Title: PI 36:1

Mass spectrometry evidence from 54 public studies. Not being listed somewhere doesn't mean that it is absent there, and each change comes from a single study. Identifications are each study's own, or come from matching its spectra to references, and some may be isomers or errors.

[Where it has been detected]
blood plasma (Homo sapiens)  6 studies
liver (Mus musculus)  4 studies
blood serum (Homo sapiens)  3 studies
brain (Mus musculus)  3 studies
kidney (Mus musculus)  3 studies
skeletal muscle (Mus musculus)  3 studies
sciatic nerve (Mus musculus)  3 studies
heart (Mus musculus)  3 studies
small intestine (Mus musculus)  2 studies
testis (Mus musculus)  2 studies
white adipose tissue (Mus musculus)  2 studies
blood plasma (Mus musculus)  2 studies
cerebral cortex (Mus musculus)  2 studies
blood serum (Mus musculus)  2 studies
blood plasma (Rattus norvegicus)  2 studies
root (Arabidopsis thaliana)  1 study
blood plasma (Canis lupus familiaris)  1 study
head (Drosophila melanogaster)  1 study
HEK293 cells (Homo sapiens)  1 study
MDA-MB-468 cells (Homo sapiens)  1 study
Huh7 cells (Homo sapiens)  1 study
Huh-7 Lok cells (Homo sapiens)  1 study
GSC 8-11 cells (Homo sapiens)  1 study
pancreatic cyst fluid (Homo sapiens)  1 study
skeletal muscle (Homo sapiens)  1 study
muscle (Homo sapiens)  1 study
liver (Homo sapiens)  1 study
BT-549 cells (Homo sapiens)  1 study
cerebrospinal fluid (Homo sapiens)  1 study
22Rv1 cells (Homo sapiens)  1 study
BE(2) cells (Homo sapiens)  1 study
CHLA-136 cells (Homo sapiens)  1 study
CHLA-15 cells (Homo sapiens)  1 study
CHLA-20 cells (Homo sapiens)  1 study
hepatocytes (Homo sapiens)  1 study
umbilical cord blood plasma (Homo sapiens)  1 study
cord blood plasma (Homo sapiens)  1 study
brain organoids (Homo sapiens)  1 study
HEK293T cells (Homo sapiens)  1 study
A549-ACE2 cells (Homo sapiens)  1 study
adrenal gland (Mus musculus)  1 study
brown adipose tissue (Mus musculus)  1 study
ear skin (Mus musculus)  1 study
eye (Mus musculus)  1 study
retina (Mus musculus)  1 study
dorsal root ganglion (Mus musculus)  1 study
epididymal adipose tissue (Mus musculus)  1 study
RAW264.7 cells (Mus musculus)  1 study
gastroesophageal junction (Mus musculus)  1 study
colon (Mus musculus)  1 study
lung (Mus musculus)  1 study
pancreas (Mus musculus)  1 study
spleen (Mus musculus)  1 study
stomach (Mus musculus)  1 study
entorhinal cortex (Mus musculus)  1 study
primary visual cortex (Mus musculus)  1 study
cortical neurons (Mus musculus)  1 study
cerebellum (Mus musculus)  1 study
hippocampus (Mus musculus)  1 study
hypothalamus (Mus musculus)  1 study
medulla (Mus musculus)  1 study
midbrain (Mus musculus)  1 study
olfactory bulb (Mus musculus)  1 study
pons (Mus musculus)  1 study
thalamus (Mus musculus)  1 study
basal ganglia (Mus musculus)  1 study
activated B cells (Mus musculus)  1 study
CH12 cells (Mus musculus)  1 study
lung airways (Mus musculus)  1 study
spinal cord (Mus musculus)  1 study
Neuro2A cells (Mus musculus)  1 study
embryonic cerebral cortex (Mus musculus)  1 study
embryonic brain hemisphere (Mus musculus)  1 study
distal colon (Rattus norvegicus)  1 study
colon (Rattus norvegicus)  1 study
intestinal neoplasm (Rattus norvegicus)  1 study
blood serum (Rattus norvegicus)  1 study
cultured cells (Trypanosoma brucei brucei)  1 study

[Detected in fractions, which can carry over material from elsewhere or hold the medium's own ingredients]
RAW264.7 cells, dense microsomes (Mus musculus)  1 study
RAW264.7 cells, mitochondria (Mus musculus)  1 study
RAW264.7 cells, nucleus (Mus musculus)  1 study
RAW264.7 cells, plasma membrane (Mus musculus)  1 study

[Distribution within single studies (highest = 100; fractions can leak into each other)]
Mus musculus: lung 100, stomach 52, heart 38, colon 38, down to liver 5

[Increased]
blood plasma of adult male FVB/N mice | swim training (4 weeks) vs non-swimming | 1.7x (n=6)
blood plasma of rats fed a high-fat diet | after meal vs before meal, high-fat diet | 2.3x (n=10)
blood plasma of rats fed a high-fat diet vs blood plasma of rats fed a low-fat control diet | high-fat diet vs low-fat control diet, before meal | 1.8x (n=10)
blood plasma of rats fed a high-fat diet vs blood plasma of rats fed a low-fat control diet | high-fat diet vs low-fat control diet, after meal | 5.6x (n=10)
brown adipose tissue of 8-10 week old male C57BL/6J mice | Fads2 knockout vs wild type | 2.2x (n=3)
heart of 75-day-old mice | CHCHD10 S55L mutant vs wild type, both on control diet | 8.4x (n=8)
cultured primary human hepatocytes | fatty acid-enriched medium vs untreated | 2.1x (n=4)
kidney of 8-10 week old male C57BL/6J mice | Fads2 knockout vs wild type | 1.8x (n=3)
liver of 8-10 week old male C57BL/6J mice | Fads2 knockout vs wild type | 4.3x (n=3)
sciatic nerve of mice | db/db diabetic vs db/m control | 1.6x (n=10)
skeletal muscle of 8-10 week old male C57BL/6J mice | Fads2 knockout vs wild type | 2x (n=3)
femoral muscle of male C57BL/6J mice | aged (112 weeks) vs young (8 weeks) | 1.7x (n=5)
left supraspinatus muscle of rats | 30 days after rotator cuff tear vs before tear | 3.2x (n=5)
left supraspinatus muscle of rats | 60 days after rotator cuff tear vs before tear | 2.7x (n=5)

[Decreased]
in vitro LPS-activated splenic B cells from mice | dominant-negative Twinkle (K320E) vs Cre control | 1.9x (n=7)
plasma of adult male Sprague-Dawley rats | albiflorin vs saline, in chronically stressed rats | 2.1x (n=8)
blood plasma of fasted adult Beagle dogs in the prednisolone study | prednisolone (3 days) vs before treatment | 1.6x (n=8)
serum of adult male C57BL/6 mice | high-fat diet vs chow diet, both with plain water | 1.6x (n=11)
brain of Plp1-iCKO-Myrf mice | Cre-positive (Myrf loss) vs Cre-negative, 6 weeks after tamoxifen | 2.8x (n=3)
brain of Plp1-iCKO-Myrf mice | Cre-positive (Myrf loss) vs Cre-negative, 12 weeks after tamoxifen | 2.5x (n=5)
brain of Plp1-iCKO-Myrf mice | Cre-positive (Myrf loss) vs Cre-negative, 18 weeks after tamoxifen | 1.7x (n=6)
CH12 mouse B lymphoma cells | TFG knockout vs wild type | 2.7x (n=7)
heart of male Sprague-Dawley rats | ginseng total secondary saponins (200 mg/kg, 4 weeks) vs untreated, in myocardial ischemia model | 3.8x (n=6)
heart of 75-day-old mice | high fat diet vs control diet, in CHCHD10 S55L heterozygous mice | 2.8x (n=8)
spinal cord of Plp1-iCKO-Myrf mice | Cre-positive (Myrf loss) vs Cre-negative, 12 weeks after tamoxifen | 2.3x (n=5)

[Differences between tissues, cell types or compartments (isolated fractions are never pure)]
Homo sapiens | cord blood vs first trimester maternal plasma | 3.3x lower (n=44)